# Equus caballus COQ3 – coenzyme Q3 methyltransferase

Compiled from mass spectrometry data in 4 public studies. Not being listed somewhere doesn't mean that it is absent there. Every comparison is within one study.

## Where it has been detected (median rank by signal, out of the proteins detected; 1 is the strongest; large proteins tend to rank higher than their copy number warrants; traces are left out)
right ventricle  #550 of 4600 (1 study)
left ventricle  #1100 of 3600 (2 studies, 530 to 1600)
left atrium  #1000 of 3100 (3 studies, 640 to 2000)
right atrium  #1300 of 3900 (2 studies, 670 to 1900)
superficial digital flexor tendon  #2800 of 4600 (1 study)